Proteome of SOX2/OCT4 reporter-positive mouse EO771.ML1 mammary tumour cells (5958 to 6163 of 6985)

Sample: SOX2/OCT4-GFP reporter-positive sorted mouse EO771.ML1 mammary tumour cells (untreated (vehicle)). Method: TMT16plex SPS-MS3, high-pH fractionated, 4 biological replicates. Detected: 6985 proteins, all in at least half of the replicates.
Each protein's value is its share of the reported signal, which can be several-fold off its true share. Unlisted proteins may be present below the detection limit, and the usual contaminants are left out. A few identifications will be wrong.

Ephrin type-A receptor 5 (Epha5): 18 ppm; Protein APCDD1 (Apcdd1): 18 ppm; RIKEN cDNA C030048B08, isoform CRA_a (Rbm48): 18 ppm; Trafficking protein particle complex subunit 5 (Trappc5): 18 ppm; Histone acetyltransferase (Kat6b): 18 ppm; FYVE and coiled-coil domain-containing protein 1 (Fyco1): 18 ppm; Guanylate-binding protein 4 (Gbp4): 18 ppm; Caspase recruitment domain-containing protein 19 (Card19): 18 ppm; Vacuolar protein sorting 13D (Vps13d): 18 ppm; Histone lysine demethylase PHF8 (Phf8): 18 ppm; Aldh6a1 protein (Aldh6a1): 18 ppm; E3 ubiquitin-protein ligase RNF185 (Rnf185): 18 ppm; MAP/microtubule affinity-regulating kinase 3 (Mark3): 18 ppm.
Phosphatidylinositol-glycan biosynthesis class X protein (Pigx): 18 ppm; Glycerol-3-phosphate acyltransferase 3 (Gpat3): 18 ppm; Zinc finger and SCAN domain-containing protein 21 (Zscan21): 18 ppm; U6 snRNA-associated Sm-like protein LSm8 (Lsm8): 18 ppm; RIKEN cDNA 5031439G07 gene (5031439G07Rik): 18 ppm; Zfp36l1 protein (Zfp36l1): 18 ppm; Ferric-chelate reductase 1 (Frrs1): 18 ppm; Nuclear factor 1 (Nfia): 18 ppm; AW551984 protein (AW551984): 18 ppm; Mitochondrial fission factor (Mff): 18 ppm; Interferon gamma inducible protein 47 (Ifi47): 18 ppm; Pleckstrin homology domain-containing family H member 3 (Plekhh3): 18 ppm; Acyl-CoA desaturase 1 (Scd1): 18 ppm.
Mitochondrial assembly of ribosomal large subunit protein 1 (Malsu1): 18 ppm; Calcium/calmodulin-dependent protein kinase kinase 2 (Camkk2): 18 ppm; GAS2-like protein 1 (Gas2l1): 18 ppm; KICSTOR complex protein ITFG2 (Itfg2): 18 ppm; Zinc transporter 7 (Slc30a7): 18 ppm; Bifunctional apoptosis regulator (Bfar): 18 ppm; NF-kappa-B inhibitor epsilon (Nfkbie): 18 ppm; Periphilin 1, isoform CRA_a (Pphln1): 18 ppm; Transmembrane protein 40 (Tmem40): 18 ppm; Metal transporter CNNM4 (Cnnm4): 18 ppm; U6 snRNA-associated Sm-like protein LSm6 (Lsm6): 18 ppm; Regulator of G-protein signaling 3 (Rgs3): 18 ppm; Acbd5 protein (Acbd5): 18 ppm.
Transforming growth factor-beta receptor-associated protein 1 (Tgfbrap1): 18 ppm; Tyrosine-protein kinase Fyn (Fyn): 18 ppm; Ubiquitin carboxyl-terminal hydrolase 42 (Usp42): 18 ppm; Peptidyl-prolyl cis-trans isomerase FKBP1A (Fkbp1a): 18 ppm; Trafficking protein particle complex subunit 9 (Trappc9): 18 ppm; Protein-L-isoaspartate O-methyltransferase domain-containing protein 2 (Pcmtd2): 18 ppm; Protein kinase domain-containing protein (Stk16): 18 ppm; CCR4-NOT transcription complex subunit 6-like (Cnot6l): 18 ppm; ATP-binding cassette sub-family B member 6 (Abcb6): 18 ppm; Leucine-rich repeat-containing protein 45 (Lrrc45): 18 ppm; Male-specific lethal 1 homolog (Msl1): 18 ppm; DENN domain-containing protein 1B (Dennd1b): 18 ppm; Smith-Magenis syndrome chromosome region, candidate 7-like (Human) (Smcr7l): 17 ppm.
ATP-binding cassette sub-family A member 2 (Abca2): 17 ppm; CCR4-NOT transcription complex subunit 6 (Cnot6): 17 ppm; Myomegalin (Pde4dip): 17 ppm; Protein BUD31 homolog (Bud31): 17 ppm; Vesicle transport protein GOT1B (Golt1b): 17 ppm; Proline-rich Gla (G-carboxyglutamic acid) 1 (Prrg1): 17 ppm; Gamma-interferon-inducible lysosomal thiol reductase (Ifi30): 17 ppm; snRNA-activating protein complex subunit 2 (Snapc2): 17 ppm; Leydig cell tumor 10 kDa protein homolog (D8Ertd738e): 17 ppm; Phosphofurin acidic cluster sorting protein 2 (Pacs2): 17 ppm; BRCA1-A complex subunit Abraxas 1 (Abraxas1): 17 ppm; Required for excision 1-B domain-containing protein (Rex1bd): 17 ppm; Transmembrane protein 254 (Tmem254a): 17 ppm.
Protein tyrosine phosphatase type IVA 1 (Ptp4a1): 17 ppm; Glycogen phosphorylase, liver form (Pygl): 17 ppm; Aldo-keto reductase family 1, member B10 (aldose reductase) (Akr1b10): 17 ppm; Protein Shroom4 (Shroom4): 17 ppm; Ena-vasodilator stimulated phosphoprotein (Evl): 17 ppm; Ppap2c protein (Ppap2c): 17 ppm; Poly [ADP-ribose] polymerase (Parp8): 17 ppm; CCR4 carbon catabolite repression 4-like (S. cerevisiae) (Ccrn4l): 17 ppm; Pleckstrin homology domain-containing family M member 1 (Plekhm1): 17 ppm; ERO1-like (S. cerevisiae) (Ero1l): 17 ppm; Spectrin alpha chain, erythrocytic 1 (Spta1): 17 ppm; Collagen alpha-1(VII) chain (Col7a1): 17 ppm; snRNA-activating protein complex subunit 4 (Snapc4): 17 ppm.
Run domain Beclin-1-interacting and cysteine-rich domain-containing protein (1700021K19Rik): 17 ppm; Ubiquitin-conjugating enzyme E2 T (Ube2t): 17 ppm; Eukaryotic translation initiation factor 2-alpha kinase 3 (Eif2ak3): 17 ppm; Cyclic GMP-AMP synthase (Cgas): 17 ppm; Cytosolic arginine sensor for mTORC1 subunit 1 (Castor1): 17 ppm; Ubiquitin carboxyl-terminal hydrolase 37 (Usp37): 17 ppm; RNA-binding protein with multiple-splicing (Rbpms): 17 ppm; CASP8-associated protein 2 (Casp8ap2): 17 ppm; Small glutamine-rich tetratricopeptide repeat-containing protein beta (Sgtb): 17 ppm; Securin (Pttg1): 17 ppm; GPN-loop GTPase 3 (Gpn3): 17 ppm; Quinone oxidoreductase-like protein 2 (Cryzl2): 17 ppm; Nbeal2 protein (Nbeal2): 17 ppm.
AP-4 complex accessory subunit Tepsin (Enthd2): 17 ppm; Protein angel homolog 2 (Angel2): 17 ppm; Integrator complex subunit 15 (Ints15): 17 ppm; Phosphoethanolamine/phosphocholine phosphatase (Phospho1): 17 ppm; Uncharacterized protein (Atf1): 17 ppm; Transcription initiation protein SPT3 homolog (Supt3): 17 ppm; Paired box protein (Pax6): 17 ppm; RING finger and SPRY domain-containing protein 1 (Rspry1): 17 ppm; Transcription termination factor 1b, mitochondrial (Gm9897): 17 ppm; Protein arginine N-methyltransferase 6 (Prmt6): 17 ppm; Zinc finger and BTB domain-containing 10 (Zbtb10): 17 ppm; HECT domain E3 ubiquitin protein ligase 4 (Gm15800): 17 ppm; Mediator of RNA polymerase II transcription subunit 30 (Med30): 17 ppm.
Protein NPAT (Npat): 17 ppm; T-complex protein 1 subunit zeta-2 (Cct6b): 17 ppm; KN motif and ankyrin repeat domains 1 (Kank1): 17 ppm; Activating molecule in BECN1-regulated autophagy protein 1 (Ambra1): 16 ppm; sn-1-specific diacylglycerol lipase ABHD11 (Abhd11): 16 ppm; Heparin-binding EGF-like growth factor (Hbegf): 16 ppm; CKLF-like MARVEL transmembrane domain-containing protein 6 (Cmtm6): 16 ppm; Signal peptidase complex catalytic subunit SEC11 (Sec11c): 16 ppm; Mitochondrial mRNA pseudouridine synthase Rpusd3 (Rpusd3): 16 ppm; Arrestin domain-containing protein 3 (Arrdc3): 16 ppm; U8 snoRNA-decapping enzyme (Nudt16): 16 ppm; AE binding protein 2 (Aebp2): 16 ppm; Dolichyl pyrophosphate Man9GlcNAc2 alpha-1,3-glucosyltransferase (Alg6): 16 ppm.
Mucolipin-1 (Mcoln1): 16 ppm; Phosphoinositide phospholipase C (Plch1): 16 ppm; Cell adhesion molecule 4 (Cadm4): 16 ppm; E3 ubiquitin-protein ligase ZNRF3 (Znrf3): 16 ppm; Uncharacterized protein (Ksr1): 16 ppm; Tyrosine-protein phosphatase non-receptor type 9 (Ptpn9): 16 ppm; Bcl2-associated agonist of cell death (Bad): 16 ppm; Nucleobindin-2 (Nucb2): 16 ppm; Cytochrome c oxidase assembly factor 5 (Coa5): 16 ppm; Cytochrome c oxidase assembly factor 6 homolog (Coa6): 16 ppm; Large ribosomal subunit protein mL42 (Mrpl42): 16 ppm; Sigma non-opioid intracellular receptor 1 (Sigmar1): 16 ppm; Mediator of RNA polymerase II transcription subunit 19 (Med19): 16 ppm.
Guanine nucleotide-binding protein G(I)/G(S)/G(O) subunit gamma-2 (Gng2): 16 ppm; Winged helix repair factor 1 (Whr1): 16 ppm; Uncharacterized protein (Tmcc3): 16 ppm; Ubiquitin-associated and SH3 domain-containing protein B (Ubash3b): 16 ppm; Jundm2 protein (Jdp2): 16 ppm; Cytochrome b5 reductase 4 (Cyb5r4): 16 ppm; Serine/threonine-protein phosphatase 2A regulatory subunit B'' subunit gamma (Ppp2r3c): 16 ppm; Testis-specific serine/threonine-protein kinase 3 (Tssk3): 16 ppm; Tumor necrosis factor receptor superfamily member 22 (Tnfrsf22): 16 ppm; G protein pathway suppressor 2 (Gps2): 16 ppm; NADH dehydrogenase [ubiquinone] 1 beta subcomplex subunit 4 (Ndufb4): 16 ppm; Tetraspanin (Tspan3): 16 ppm; Protein YIPF4 (Yipf4): 16 ppm.
Zinc finger protein 703 (Znf703): 16 ppm; Guided entry of tail-anchored proteins factor 1 (Get1): 16 ppm; Proepiregulin (Ereg): 16 ppm; Uridine-cytidine kinase-like 1 (Uckl1): 16 ppm; Acyl-coenzyme A thioesterase MBLAC2 (Mblac2): 16 ppm; V-type immunoglobulin domain-containing suppressor of T-cell activation (Vsir): 16 ppm; Syntaxin-11 (Stx11): 16 ppm; Cytosolic iron-sulfur assembly component 2A (Ciao2a): 16 ppm; Protein N-terminal glutamine amidohydrolase (Ntaq1): 16 ppm; DNA damage-regulated autophagy modulator protein 2 (Dram2): 16 ppm; CDP-diacylglycerol--inositol 3-phosphatidyltransferase (Cdipt): 16 ppm; AP-5 complex subunit sigma-1 (Ap5s1): 16 ppm; Ankyrin repeat domain-containing protein 13C (Ankrd13c): 16 ppm.
STE20/SPS1-related proline-alanine-rich protein kinase (Stk39): 16 ppm; Zinc finger protein-like 1 (Zfpl1): 16 ppm; cAMP-regulated phosphoprotein 19 (Arpp19): 16 ppm; Cytidine deaminase (Cda): 16 ppm; Complex I assembly factor TMEM126B, mitochondrial (Tmem126b): 15 ppm; Retroelement silencing factor 1 (Resf1): 15 ppm; Fas apoptotic inhibitory molecule 1 (Faim): 15 ppm; Vacuole membrane protein 1 (Vmp1): 15 ppm; Zinc transporter 6 (Slc30a6): 15 ppm; DNA-directed RNA polymerase III subunit RPC7 (Polr3g): 15 ppm; Leucine-rich repeat-containing protein 58 (Lrrc58): 15 ppm; Uncharacterized protein (Il1r1): 15 ppm; RE1-silencing transcription factor (Rest): 15 ppm.
Protein Atg16l2 (Atg16l2): 15 ppm; Nuclear factor of activated T-cells c1 isoform IA-IXL (Nfatc1): 15 ppm; 1-acyl-sn-glycerol-3-phosphate acyltransferase (Agpat2): 15 ppm; Mitogen-activated protein kinase kinase kinase 3 (Map3k3): 15 ppm; Beta-1,3-galactosyltransferase 6 (B3galt6): 15 ppm; Claudin domain-containing protein 1 (Cldnd1): 15 ppm; Biogenesis of lysosome-related organelles complex 1 subunit 4 (Bloc1s4): 15 ppm; Alpha-tocopherol transfer protein-like (Ttpal): 15 ppm; Amyloid-beta A4 precursor protein-binding family A member 3 (Apba3): 15 ppm; Aprataxin and PNK-like factor (Aplf): 15 ppm; Protein Aster-B (Gramd1b): 15 ppm; Desmoplakin (Dsp): 15 ppm; Coordinator of PRMT5 and differentiation stimulator (Coprs): 15 ppm.
E3 ubiquitin-protein ligase makorin-1 (Mkrn1): 15 ppm; Crystallin beta-gamma domain-containing 1 (Aim1): 15 ppm; Ubiquitin-fold modifier-conjugating enzyme 1 (Ufc1): 15 ppm; Disco-interacting protein 2 homolog A (Dip2a): 15 ppm; Double-stranded RNA-binding protein Staufen homolog 2 (Stau2): 15 ppm; Limbin (Evc2): 15 ppm; CWF19-like protein 2 (Cwf19l2): 15 ppm; GPN-loop GTPase 2 (Gpn2): 15 ppm; Calcium-binding protein 39-like (Cab39l): 15 ppm; Polycystin-2 (Pkd2): 15 ppm; Dynein light chain Tctex-type 1A (Dynlt1a): 15 ppm; Protein FAM222B (BC017647): 15 ppm; Lysine-specific demethylase 2B (Kdm2b): 15 ppm.
Nucleic acid dioxygenase ALKBH1 (Alkbh1): 15 ppm; C2H2-type domain-containing protein (Zfp280b): 15 ppm; Ankyrin repeat and SOCS box protein 3 (Asb3): 15 ppm; H/ACA ribonucleoprotein complex non-core subunit NAF1 (Naf1): 15 ppm; GTP cyclohydrolase 1 (Gch1): 15 ppm; Protein FAM133B (Fam133b): 15 ppm; 3222402P14Rik protein (Ppp2r3a): 15 ppm; Zinc finger protein 706 (Znf706): 15 ppm; Lysine-specific demethylase 4B (Kdm4b): 15 ppm; BTB/POZ domain-containing protein KCTD9 (Kctd9): 15 ppm; Phosphatidylserine synthase 1 (Ptdss1): 15 ppm.